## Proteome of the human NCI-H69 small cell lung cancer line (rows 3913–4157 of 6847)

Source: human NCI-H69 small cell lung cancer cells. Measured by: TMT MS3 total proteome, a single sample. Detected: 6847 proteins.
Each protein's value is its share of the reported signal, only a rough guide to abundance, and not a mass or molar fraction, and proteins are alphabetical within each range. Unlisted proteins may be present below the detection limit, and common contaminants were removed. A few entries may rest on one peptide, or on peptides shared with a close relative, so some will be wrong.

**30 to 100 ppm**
- AAR2
- ABI1
- ABL2
- ACSS1
- AGAP3
- AK5
- ANAPC2
- ANKRD50
- ARFRP1
- ARG2
- ASAP2
- ATP5MC3
- ATPAF2
- B3GALT6
- BAG4
- BAZ2B
- BICD2
- BID
- BLOC1S2
- BLTP3A
- BRAT1
- BTG3
- C12orf57
- CALCOCO1
- CBLL1
- CCDC85C
- CD46
- CDC37L1
- CEP44
- CERS2
- CHM
- CHP1
- CHUK
- CKS1B
- CNOT7
- CPEB4
- CPVL
- CRBN
- CXorf38
- CXXC1
- DACH1
- DCAKD
- DCP2
- DHODH
- DMAC2
- DMAP1
- DNAJC6
- DNMBP
- DPF1
- DTD1
- ECI2
- EDEM3
- EIF4EBP1
- ELAC1
- ELF2
- ELOF1
- EMC2
- EML3
- ERBIN
- ERF
- ERI1
- ERLIN2
- EXOSC1
- EXTL3
- F8A1
- FAM241A
- FBLN1
- FKBP1A
- FNBP4
- GAB2
- GALT
- GAMT
- GCC1
- GEMIN2
- GMPR2
- GNAI3
- GORASP1
- GOSR1
- GRIP1
- GTF3C6
- HIF1AN
- HMG20A
- HNRNPH2
- HOXD9
- HSD17B7
- IER3IP1
- IFRD1
- ILKAP
- INTS15
- INTS2
- IRAK4
- ITPKB
- ITSN2
- KAT6B
- KHDC4
- LANCL2
- LARP4B
- LLPH
- LONP2
- LRP8
- LYRM4
- LZTS1
- MAN1A2
- MCRS1
- MED18
- MEMO1
- MGST2
- MICOS10
- MIF4GD
- MIS18BP1
- MLLT11
- MLST8
- MMGT1
- MOB1B
- MPDZ
- MRPL13
- MRPL14
- MRPL33
- MRPL42
- MTA3
- MTNAP1
- MTUS1
- NAGK
- NCEH1
- NCKIPSD
- NDUFA11
- NELFCD
- NFATC2IP
- NHERF2
- NKIRAS2
- NKTR
- NOM1
- NPTN
- NRP1
- NSUN6
- NT5C2
- NUBPL
- NUP58
- OXSM
- PAN2
- PANK4
- PARG
- PAX9
- PERP
- PEX5
- PEX6
- PGAP4
- PI4K2A
- PIP5K1C
- POMP
- PPIP5K1
- PPP1R12C
- PPP1R37
- PRSS12
- PTDSS1
- PTER
- PXMP2
- PYGO2
- QRSL1
- RAB10
- RABL3
- RAP2A
- RBM33
- RBM5
- RBSN
- RDH10
- RICTOR
- RNASEH1
- RPS15
- RPS6KA6
- RRM2B
- RRP8
- RSRC1
- RTF2
- RUNDC3A
- SCAMP3
- SENP1
- SEZ6
- SIL1
- SIPA1L1
- SIRT3
- SLC2A1
- SLC39A10
- SLC39A6
- SLC43A3
- SLC7A1
- SMAD1
- SOX3
- SPNS1
- SSR3
- SSU72
- STK33
- STX16
- STX6
- STX7
- STXBP4
- SYF2
- SYNJ2
- TADA3
- TAF4
- TAOK2
- TASOR2
- TFAP2A
- TGS1
- THADA
- TMED3
- TMEM9B
- TOE1
- TOM1L1
- TOM1L2
- TRIM32
- TRIM46
- TRIM56
- TRPC3
- TUBGCP4
- TUT1
- TXNDC16
- UBAC2
- UBE2E3
- UBE2J1
- UBR2
- UBXN4
- UEVLD
- UNC119
- URI1
- USP1
- VKORC1
- VPS11
- VPS53
- WARS2
- WDR37
- WDR41
- WRN
- ZCCHC9
- ZDHHC2
- ZFP62
- ZNF146
- ZNF22
- ZNF225
- ZNF516
- ZNF579
- ZNF740
- ZNF787
- ZNRF1
- ZNRF2